**ABH1 – Nuclear cap-binding protein subunit 1, Oryza sativa**

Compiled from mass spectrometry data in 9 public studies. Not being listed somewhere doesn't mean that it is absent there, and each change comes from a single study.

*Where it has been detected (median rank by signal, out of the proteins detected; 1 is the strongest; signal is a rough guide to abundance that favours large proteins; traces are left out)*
leaf — #1300 of 6800 (6 studies, 570 to 3900)
leaf (Oryza sativa with Magnaporthe oryzae) — #1100 of 2300 (1 study)
shoot — #1700 of 4300 (1 study)
seed — #2000 of 6000 (1 study)
shoot (Oryza sativa with Rhizoctonia solani) — #1700 of 4300 (1 study)
anther — #1100 of 1600 (1 study)
seedling — #1800 of 4200 (1 study)